**BP3066 (Methylenetetrahydrofolate reductase), Bordetella pertussis**

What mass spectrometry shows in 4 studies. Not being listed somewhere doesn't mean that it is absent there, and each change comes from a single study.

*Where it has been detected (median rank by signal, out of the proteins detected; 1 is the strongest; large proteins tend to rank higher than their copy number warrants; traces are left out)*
• cultured cells — rank 480 of 1500 (3 studies, 420 to 640)

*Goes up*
• hfq deletion vs wild type, both in iron-replete medium [Bordetella pertussis Tohama I cultured in Steiner-Scholte medium]: 1.5x (n=4)

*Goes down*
• hfq deletion vs wild type, both in iron-depleted medium [Bordetella pertussis Tohama I cultured in Steiner-Scholte medium]: 2x (n=4)
• iron-depleted vs iron-replete medium, hfq mutant [Bordetella pertussis Tohama I cultured in Steiner-Scholte medium]: 2x (n=4)